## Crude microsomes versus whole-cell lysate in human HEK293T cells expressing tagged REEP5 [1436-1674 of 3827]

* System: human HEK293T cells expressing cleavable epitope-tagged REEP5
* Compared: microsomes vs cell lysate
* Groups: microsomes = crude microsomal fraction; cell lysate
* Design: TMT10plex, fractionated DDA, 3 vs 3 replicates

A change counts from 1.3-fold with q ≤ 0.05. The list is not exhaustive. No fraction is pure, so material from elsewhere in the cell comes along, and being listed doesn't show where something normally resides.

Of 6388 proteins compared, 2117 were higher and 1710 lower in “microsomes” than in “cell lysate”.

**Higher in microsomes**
ER membrane protein complex subunit 5 (MMGT1): 2.4×, 3/3 agree, q=0.007; LRP chaperone MESD (MESD): 2.4×, 3/3 agree, q=0.001; Glypican-6 (GPC6): 2.4×, 3/3 agree, q=0.003; ATP-dependent RNA helicase DDX54 (DDX54): 2.4×, 3/3 agree, q=0.008; Soluble calcium-activated nucleotidase 1 (CANT1): 2.4×, 3/3 agree, q=0.002; Receptor expression-enhancing protein 3 (REEP3): 2.4×, 3/3 agree, q=0.003; 3-ketodihydrosphingosine reductase (KDSR): 2.4×, 3/3 agree, q=0.002; Transmembrane protein 115 (TMEM115): 2.4×, 3/3 agree, q=0.002; RNA helicase aquarius (AQR): 2.4×, 3/3 agree, q=0.003; Small ribosomal subunit protein uS5 (RPS2): 2.4×, 3/3 agree, q=0.005; Ras-related protein Rab-30 (RAB30): 2.4×, 3/3 agree, q=0.008; Little elongation complex subunit 1 (ICE1): 2.4×, 3/3 agree, q=0.002; NBAS subunit of NRZ tethering complex (NBAS): 2.4×, 3/3 agree, q=0.003.
Protein phosphatase Slingshot homolog 2 (SSH2): 2.4×, 3/3 agree, q=0.01; Phospholipid transfer protein C2CD2L (C2CD2L): 2.4×, 3/3 agree, q=0.002; GDP-Man:Man(3)GlcNAc(2)-PP-Dol alpha-1,2-mannosyltransferase (ALG11): 2.4×, 3/3 agree, q=0.01; Prolow-density lipoprotein receptor-related protein 1 (LRP1): 2.4×, 3/3 agree, q=0.002; Calcineurin B homologous protein 1 (CHP1): 2.4×, 3/3 agree, q=0.002; Signal recognition particle 14 kDa protein (SRP14): 2.4×, 3/3 agree, q=0.005; Peptidyl-prolyl cis-trans isomerase FKBP10 (FKBP10): 2.4×, 3/3 agree, q=0.004; E3 ubiquitin-protein ligase HERC2 (HERC2): 2.4×, 3/3 agree, q=0.0008; Ubiquitin carboxyl-terminal hydrolase 20 (USP20): 2.4×, 3/3 agree, q=0.001; Phosphatidylinositol N-acetylglucosaminyltransferase subunit A (PIGA): 2.4×, 3/3 agree, q=0.002; Pecanex-like protein 3 (PCNX3): 2.4×, 3/3 agree, q=0.005; Discoidin, CUB and LCCL domain-containing protein 2 (DCBLD2): 2.4×, 3/3 agree, q=0.01; Equilibrative nucleoside transporter 1 (SLC29A1): 2.4×, 3/3 agree, q=0.02.
GRAM domain-containing protein 4 (GRAMD4): 2.4×, 3/3 agree, q=0.0009; CDK5 regulatory subunit-associated protein 3 (CDK5RAP3): 2.4×, 3/3 agree, q=0.001; Acetyl-coenzyme A transporter 1 (SLC33A1): 2.4×, 3/3 agree, q=0.002; ORM1-like protein 2 (ORMDL2): 2.4×, 3/3 agree, q=0.01; Leucine-rich repeats and immunoglobulin-like domains protein 3 (LRIG3): 2.4×, 3/3 agree, q=0.001; Plexin-B2 (PLXNB2): 2.4×, 3/3 agree, q=0.006; Prenylcysteine oxidase 1-like (PCYOX1L): 2.4×, 3/3 agree, q=0.005; Leukocyte surface antigen CD47 (CD47): 2.4×, 3/3 agree, q=0.03; Protein PRRC1 (PRRC1): 2.4×, 3/3 agree, q=0.002; Major facilitator superfamily domain-containing protein 10 (MFSD10): 2.4×, 3/3 agree, q=0.005; Protein disulfide-isomerase A6 (PDIA6): 2.4×, 3/3 agree, q=0.005; U3 small nucleolar ribonucleoprotein protein MPP10 (MPHOSPH10): 2.4×, 3/3 agree, q=0.01; Endoplasmic reticulum membrane protein complex subunit 7 (EMC7): 2.4×, 3/3 agree, q=0.002.
Ribosome-binding protein 1 (RRBP1): 2.4×, 3/3 agree, q=0.004; Translocation protein SEC63 homolog (SEC63): 2.4×, 3/3 agree, q=0.005; Scavenger receptor class F member 2 (SCARF2): 2.4×, 3/3 agree, q=0.006; Partner of Y14 and mago (PYM1): 2.4×, 3/3 agree, q=0.003; Suppressor of IKBKE 1 (SIKE1): 2.4×, 3/3 agree, q=0.003; Ras-related protein Rab-43 (RAB43): 2.4×, 3/3 agree, q=0.002; Lipase maturation factor 2 (LMF2): 2.4×, 3/3 agree, q=0.002; Serine/threonine-protein kinase VRK2 (VRK2): 2.4×, 3/3 agree, q=0.001; E3 ubiquitin-protein ligase RNF167 (RNF167): 2.4×, 3/3 agree, q=0.002; Uncharacterized protein FAM241A (FAM241A): 2.4×, 3/3 agree, q=0.003; Volume-regulated anion channel subunit LRRC8C (LRRC8C): 2.4×, 3/3 agree, q=0.009; CCAAT/enhancer-binding protein zeta (CEBPZ): 2.4×, 3/3 agree, q=0.01; Pre-mRNA-splicing factor SYF1 (XAB2): 2.4×, 3/3 agree, q=0.003.
Cartilage-associated protein (CRTAP): 2.4×, 3/3 agree, q=0.002; Neurogenic locus notch homolog protein 2 (NOTCH2): 2.4×, 3/3 agree, q=0.002; Zinc transporter SLC39A7 (SLC39A7): 2.4×, 3/3 agree, q=0.007; Magnesium transporter NIPA1 (NIPA1): 2.4×, 3/3 agree, q=0.02; Peroxisomal bifunctional enzyme (EHHADH): 2.4×, 3/3 agree, q=0.002; Vacuolar ATPase assembly integral membrane protein VMA21 (VMA21): 2.4×, 3/3 agree, q=0.002; Solute carrier family 12 member 7 (SLC12A7): 2.3×, 3/3 agree, q=0.004; Anaphase-promoting complex subunit 5 (ANAPC5): 2.3×, 3/3 agree, q=0.004; Ras-related protein Rab-3A (RAB3A): 2.3×, 3/3 agree, q=0.002; Acyl-CoA dehydrogenase family member 11 (ACAD11): 2.3×, 3/3 agree, q=0.005; Protein disulfide-isomerase A4 (PDIA4): 2.3×, 3/3 agree, q=0.004; ER membrane protein complex subunit 1 (EMC1): 2.3×, 3/3 agree, q=0.003; Solute carrier family 26 member 6 (SLC26A6): 2.3×, 3/3 agree, q=0.009.
Ras-related protein Rab-3C (RAB3C): 2.3×, 3/3 agree, q=0.002; Diacylglycerol lipase-beta (DAGLB): 2.3×, 3/3 agree, q=0.001; Sulfhydryl oxidase 1 (QSOX1): 2.3×, 3/3 agree, q=0.01; Beta-sarcoglycan (SGCB): 2.3×, 3/3 agree, q=0.003; Ras-related protein Rab-12 (RAB12): 2.3×, 3/3 agree, q=0.003; E3 UFM1-protein ligase 1 (UFL1): 2.3×, 3/3 agree, q=0.002; Small ribosomal subunit protein uS9 (RPS16): 2.3×, 3/3 agree, q=0.005; CREB-regulated transcription coactivator 3 (CRTC3): 2.3×, 3/3 agree, q=0.007; Phosphatidylinositol-3-phosphatase SAC1 (SACM1L): 2.3×, 3/3 agree, q=0.002; Peroxisomal trans-2-enoyl-CoA reductase (PECR): 2.3×, 3/3 agree, q=0.003; Holliday junction recognition protein (HJURP): 2.3×, 3/3 agree, q=0.002; Ras-related protein Rab-1A (RAB1A): 2.3×, 3/3 agree, q=0.002; Glycoprotein endo-alpha-1,2-mannosidase-like protein (MANEAL): 2.3×, 3/3 agree, q=0.01.
Protein disulfide-isomerase (P4HB): 2.3×, 3/3 agree, q=0.008; AP-4 complex subunit mu-1 (AP4M1): 2.3×, 3/3 agree, q=0.003; 2-oxoglutarate and iron-dependent oxygenase domain-containing protein 3 (OGFOD3): 2.3×, 3/3 agree, q=0.005; Protein O-mannosyl-transferase 1 (POMT1): 2.3×, 3/3 agree, q=0.002; Ribosomal biogenesis protein LAS1L (LAS1L): 2.3×, 3/3 agree, q=0.002; Rho GTPase-activating protein 11A (ARHGAP11A): 2.3×, 3/3 agree, q=0.006; Tubulin polyglutamylase complex subunit 1 (TPGS1): 2.3×, 3/3 agree, q=0.0009; Nesprin-3 (SYNE3): 2.3×, 3/3 agree, q=0.003; Nuclear envelope pore membrane protein POM 121C (POM121C): 2.3×, 3/3 agree, q=0.009; Nuclear envelope pore membrane protein POM 121 (POM121): 2.3×, 3/3 agree, q=0.009; Adenylate cyclase type 6 (ADCY6): 2.3×, 3/3 agree, q=0.003; Acyl-coenzyme A thioesterase MBLAC2 (MBLAC2): 2.3×, 3/3 agree, q=0.002; NF-kappa-B-repressing factor (NKRF): 2.3×, 3/3 agree, q=0.007.
Receptor expression-enhancing protein 4 (REEP4): 2.3×, 3/3 agree, q=0.002; Aldehyde dehydrogenase family 3 member A2 (ALDH3A2): 2.3×, 3/3 agree, q=0.002; DnaJ homolog subfamily C member 25 (DNAJC25): 2.3×, 3/3 agree, q=0.007; Atlastin-3 (ATL3): 2.3×, 3/3 agree, q=0.002; Extended synaptotagmin-1 (ESYT1): 2.3×, 3/3 agree, q=0.001; HLA class I histocompatibility antigen, B alpha chain (HLA-B): 2.3×, 3/3 agree, q=0.007; Calsyntenin-3 (CLSTN3): 2.3×, 3/3 agree, q=0.0008; Ras-related protein Rab-39A (RAB39A): 2.3×, 3/3 agree, q=0.001; C1GALT1-specific chaperone 1 (C1GALT1C1): 2.3×, 3/3 agree, q=0.02; Ras-related protein Rab-11B (RAB11B): 2.3×, 3/3 agree, q=0.002; Diacylglycerol kinase epsilon (DGKE): 2.3×, 3/3 agree, q=0.002; Agrin (AGRN): 2.3×, 3/3 agree, q=0.001; UPF0606 protein KIAA1549 (KIAA1549): 2.3×, 3/3 agree, q=0.002.
Procollagen galactosyltransferase 1 (COLGALT1): 2.3×, 3/3 agree, q=0.002; Anthrax toxin receptor 1 (ANTXR1): 2.3×, 3/3 agree, q=0.002; Probable ATP-dependent RNA helicase DDX27 (DDX27): 2.3×, 3/3 agree, q=0.005; Glycoprotein integral membrane protein 1 (GINM1): 2.3×, 3/3 agree, q=0.001; Probable ATP-dependent RNA helicase DDX20 (DDX20): 2.3×, 3/3 agree, q=0.001; Ras-related protein Rab-35 (RAB35): 2.3×, 3/3 agree, q=0.006; Prolyl 4-hydroxylase subunit alpha-1 (P4HA1): 2.3×, 3/3 agree, q=0.004; WD repeat and FYVE domain-containing protein 1 (WDFY1): 2.3×, 3/3 agree, q=0.001; Dynein axonemal heavy chain 1 (DNAH1): 2.3×, 3/3 agree, q=0.002; Tetraspanin-7 (TSPAN7): 2.3×, 3/3 agree, q=0.003; Proton myo-inositol cotransporter (SLC2A13): 2.3×, 3/3 agree, q=0.002; Zinc transporter ZIP6 (SLC39A6): 2.3×, 3/3 agree, q=0.006; Ribosome production factor 1 (RPF1): 2.3×, 3/3 agree, q=0.002.
Regulator of nonsense transcripts 1 (UPF1): 2.3×, 3/3 agree, q=0.003; BOS complex subunit NOMO3 (NOMO3): 2.3×, 3/3 agree, q=0.002.

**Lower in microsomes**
Ankyrin repeat domain-containing protein SOWAHC (SOWAHC): 1.6×, 3/3 agree, q=0.002; Protein phosphatase EYA3 (EYA3): 1.6×, 3/3 agree, q=0.003; TNF receptor-associated factor 2 (TRAF2): 1.6×, 3/3 agree, q=0.01; Biliverdin reductase A (BLVRA): 1.6×, 3/3 agree, q=0.01; NF-kappa-B inhibitor epsilon (NFKBIE): 1.6×, 3/3 agree, q=0.002; Beta-adrenergic receptor kinase 1 (GRK2): 1.6×, 3/3 agree, q=0.004; 14-3-3 protein theta (YWHAQ): 1.6×, 3/3 agree, q=0.004; AMP deaminase 2 (AMPD2): 1.6×, 3/3 agree, q=0.003; Ribosome quality control complex subunit NEMF (NEMF): 1.6×, 3/3 agree, q=0.002; NAD-dependent protein deacylase sirtuin-5, mitochondrial (SIRT5): 1.6×, 3/3 agree, q=0.005.
Mitochondrial inner membrane m-AAA protease component paraplegin (SPG7): 1.6×, 3/3 agree, q=0.05; Rap guanine nucleotide exchange factor 6 (RAPGEF6): 1.6×, 3/3 agree, q=0.003; Serine/threonine-protein phosphatase 6 regulatory subunit 2 (PPP6R2): 1.6×, 3/3 agree, q=0.002; DNA polymerase alpha subunit B (POLA2): 1.6×, 3/3 agree, q=0.01; Kinesin-like protein KIF20A (KIF20A): 1.6×, 3/3 agree, q=0.006; Histone-lysine N-methyltransferase 2D (KMT2D): 1.6×, 3/3 agree, q=0.003; RAC-beta serine/threonine-protein kinase (AKT2): 1.6×, 3/3 agree, q=0.02; Serine/threonine-protein phosphatase 4 regulatory subunit 3A (PPP4R3A): 1.6×, 3/3 agree, q=0.006; Endophilin-A3 (SH3GL3): 1.6×, 3/3 agree, q=0.005; Ribosomal protein S6 kinase alpha-1 (RPS6KA1): 1.6×, 3/3 agree, q=0.003.
Cytoskeleton-associated protein 5 (CKAP5): 1.6×, 3/3 agree, q=0.003; Ezrin (EZR): 1.6×, 3/3 agree, q=0.003; Profilin-2 (PFN2): 1.6×, 3/3 agree, q=0.004; Malonate--CoA ligase ACSF3, mitochondrial (ACSF3): 1.6×, 3/3 agree, q=0.05; Parafibromin (CDC73): 1.6×, 3/3 agree, q=0.004; Small ubiquitin-related modifier 2 (SUMO2): 1.6×, 3/3 agree, q=0.003; ELKS/Rab6-interacting/CAST family member 1 (ERC1): 1.6×, 3/3 agree, q=0.005; 4'-phosphopantetheine phosphatase (PANK4): 1.6×, 3/3 agree, q=0.003; WD repeat-containing protein 70 (WDR70): 1.6×, 3/3 agree, q=0.004; Serine racemase (SRR): 1.6×, 3/3 agree, q=0.01.
tRNA N(3)-cytidine methyltransferase METTL2A (METTL2A): 1.6×, 3/3 agree, q=0.005; Ethanolamine-phosphate cytidylyltransferase (PCYT2): 1.6×, 3/3 agree, q=0.03; Zinc finger CCCH domain-containing protein 15 (ZC3H15): 1.6×, 3/3 agree, q=0.003; Mevalonate kinase (MVK): 1.6×, 3/3 agree, q=0.004; E3 ubiquitin-protein ligase listerin (LTN1): 1.6×, 3/3 agree, q=0.006; CTP synthase 1 (CTPS1): 1.6×, 3/3 agree, q=0.005; Tumor protein D52 (TPD52): 1.6×, 3/3 agree, q=0.004; Vacuolar protein sorting-associated protein 37B (VPS37B): 1.6×, 3/3 agree, q=0.004; TBC1 domain family member 4 (TBC1D4): 1.6×, 3/3 agree, q=0.003; Inactive tyrosine-protein kinase PEAK1 (PEAK1): 1.6×, 3/3 agree, q=0.003.
Large ribosomal subunit protein uL24m (MRPL24): 1.6×, 3/3 agree, q=0.04; Rab GTPase-activating protein 1-like (RABGAP1L): 1.6×, 3/3 agree, q=0.004; PH-interacting protein (PHIP): 1.6×, 3/3 agree, q=0.02; Interferon-related developmental regulator 2 (IFRD2): 1.6×, 3/3 agree, q=0.007; Eukaryotic translation initiation factor 4H (EIF4H): 1.6×, 3/3 agree, q=0.009; Cytoplasmic tRNA 2-thiolation protein 2 (CTU2): 1.6×, 3/3 agree, q=0.003; Adaptin ear-binding coat-associated protein 1 (NECAP1): 1.6×, 3/3 agree, q=0.003; GDP-L-fucose synthase (GFUS): 1.6×, 3/3 agree, q=0.01; Pseudouridylate synthase TRUB1 (TRUB1): 1.6×, 3/3 agree, q=0.002; Huntingtin-interacting protein 1-related protein (HIP1R): 1.6×, 3/3 agree, q=0.003.
Activating transcription factor 7-interacting protein 1 (ATF7IP): 1.6×, 3/3 agree, q=0.005; N-alpha-acetyltransferase 35, NatC auxiliary subunit (NAA35): 1.6×, 3/3 agree, q=0.003; Ataxin-3 (ATXN3): 1.6×, 3/3 agree, q=0.005; Ubiquitin-conjugating enzyme E2 E3 (UBE2E3): 1.6×, 3/3 agree, q=0.005; Zinc finger protein ZPR1 (ZPR1): 1.6×, 3/3 agree, q=0.01; WASH complex subunit 5 (WASHC5): 1.6×, 3/3 agree, q=0.002; NF-kappa-B essential modulator (IKBKG): 1.6×, 3/3 agree, q=0.003; Negative elongation factor E (NELFE): 1.6×, 3/3 agree, q=0.005; Surfeit locus protein 1 (SURF1): 1.6×, 3/3 agree, q=0.02; Kinesin light chain 1 (KLC1): 1.6×, 3/3 agree, q=0.004.
Cell division cycle and apoptosis regulator protein 1 (CCAR1): 1.6×, 3/3 agree, q=0.006; Arf-GAP with coiled-coil, ANK repeat and PH domain-containing protein 2 (ACAP2): 1.6×, 3/3 agree, q=0.004; Synaptobrevin homolog YKT6 (YKT6): 1.6×, 3/3 agree, q=0.006; Damage-control phosphatase ARMT1 (ARMT1): 1.6×, 3/3 agree, q=0.006; Host cell factor 1 (HCFC1): 1.6×, 3/3 agree, q=0.02; MYG1 exonuclease (MYG1): 1.6×, 3/3 agree, q=0.006; WD repeat and HMG-box DNA-binding protein 1 (WDHD1): 1.6×, 3/3 agree, q=0.005; Shootin-1 (SHTN1): 1.6×, 3/3 agree, q=0.005; Calcium-independent phospholipase A2-gamma (PNPLA8): 1.6×, 3/3 agree, q=0.02; Elongation factor-like GTPase 1 (EFL1): 1.6×, 3/3 agree, q=0.003.
Myocyte-specific enhancer factor 2D (MEF2D): 1.6×, 3/3 agree, q=0.003; Probable ATP-dependent RNA helicase DDX17 (DDX17): 1.6×, 3/3 agree, q=0.02; Importin-5 (IPO5): 1.6×, 3/3 agree, q=0.004; Protein Daple (CCDC88C): 1.6×, 3/3 agree, q=0.005; Uracil-DNA glycosylase (UNG): 1.6×, 3/3 agree, q=0.02; DNA helicase B (HELB): 1.6×, 3/3 agree, q=0.004; RNA-binding protein EWS (EWSR1): 1.6×, 3/3 agree, q=0.02; Ras GTPase-activating protein 1 (RASA1): 1.6×, 3/3 agree, q=0.003; Ubiquitin-conjugating enzyme E2 variant 1 (UBE2V1): 1.6×, 3/3 agree, q=0.004; Alpha-actinin-2 (ACTN2): 1.6×, 3/3 agree, q=0.008.
CDK-activating kinase assembly factor MAT1 (MNAT1): 1.6×, 3/3 agree, q=0.005; N-terminal Xaa-Pro-Lys N-methyltransferase 1 (NTMT1): 1.6×, 3/3 agree, q=0.004; DNA (cytosine-5)-methyltransferase 1 (DNMT1): 1.6×, 3/3 agree, q=0.005; Queuine tRNA-ribosyltransferase accessory subunit 2 (QTRT2): 1.6×, 3/3 agree, q=0.002; Histone-lysine N-methyltransferase SETDB1 (SETDB1): 1.6×, 3/3 agree, q=0.003; Parkinson disease protein 7 (PARK7): 1.6×, 3/3 agree, q=0.005; Apoptosis-stimulating of p53 protein 2 (TP53BP2): 1.6×, 3/3 agree, q=0.003; Trafficking protein particle complex subunit 5 (TRAPPC5): 1.6×, 3/3 agree, q=0.003; Histone-lysine N-methyltransferase SETD1A (SETD1A): 1.6×, 3/3 agree, q=0.003; Regulation of nuclear pre-mRNA domain-containing protein 1B (RPRD1B): 1.6×, 3/3 agree, q=0.003.
Myosin light polypeptide 6 (MYL6): 1.6×, 3/3 agree, q=0.005; E3 ubiquitin-protein ligase ZNF598 (ZNF598): 1.6×, 3/3 agree, q=0.003; Cullin-associated NEDD8-dissociated protein 2 (CAND2): 1.6×, 3/3 agree, q=0.006; DNA excision repair protein ERCC-1 (ERCC1): 1.6×, 3/3 agree, q=0.003; 6-phosphofructo-2-kinase/fructose-2,6-bisphosphatase 3 (PFKFB3): 1.6×, 3/3 agree, q=0.004; AT-rich interactive domain-containing protein 4A (ARID4A): 1.6×, 3/3 agree, q=0.04; Phosphatidylinositol transfer protein beta isoform (PITPNB): 1.6×, 3/3 agree, q=0.006; Mitochondrial glutamate carrier 1 (SLC25A22): 1.6×, 3/3 agree, q=0.01; Septin-8 (SEPTIN8): 1.6×, 3/3 agree, q=0.007; Eukaryotic initiation factor 4A-I (EIF4A1): 1.6×, 3/3 agree, q=0.006.
Tyrosine-protein kinase ABL2 (ABL2): 1.6×, 3/3 agree, q=0.002; DNA mismatch repair protein Msh6 (MSH6): 1.6×, 3/3 agree, q=0.008; Calcium/calmodulin-dependent protein kinase type 1 (CAMK1): 1.6×, 3/3 agree, q=0.003; Evolutionarily conserved signaling intermediate in Toll pathway, mitochondrial (ECSIT): 1.6×, 3/3 agree, q=0.03; tRNA N(3)-cytidine methyltransferase METTL2B (METTL2B): 1.6×, 3/3 agree, q=0.005; G protein-coupled receptor kinase 3 (GRK3): 1.6×, 3/3 agree, q=0.002; Ubiquitin carboxyl-terminal hydrolase 22 (USP22): 1.6×, 3/3 agree, q=0.007; Mitochondrial adenyl nucleotide antiporter SLC25A24 (SLC25A24): 1.6×, 3/3 agree, q=0.02; GTPase-activating protein and VPS9 domain-containing protein 1 (GAPVD1): 1.6×, 3/3 agree, q=0.003; Exportin-4 (XPO4): 1.6×, 3/3 agree, q=0.006.
Rho guanine nucleotide exchange factor 1 (ARHGEF1): 1.6×, 3/3 agree, q=0.003; Eukaryotic translation initiation factor 5B (EIF5B): 1.6×, 3/3 agree, q=0.004; NADH dehydrogenase [ubiquinone] 1 alpha subcomplex assembly factor 4 (NDUFAF4): 1.6×, 3/3 agree, q=0.05; Microtubule-associated protein 4 (MAP4): 1.6×, 3/3 agree, q=0.005; Angio-associated migratory cell protein (AAMP): 1.6×, 3/3 agree, q=0.007; DCC-interacting protein 13-alpha (APPL1): 1.6×, 3/3 agree, q=0.006; Creatine kinase U-type, mitochondrial (CKMT1A): 1.6×, 3/3 agree, q=0.03; 4-trimethylaminobutyraldehyde dehydrogenase (ALDH9A1): 1.6×, 3/3 agree, q=0.005; Cytokine receptor-like factor 3 (CRLF3): 1.6×, 3/3 agree, q=0.004; Protein FAM13B (FAM13B): 1.6×, 3/3 agree, q=0.02.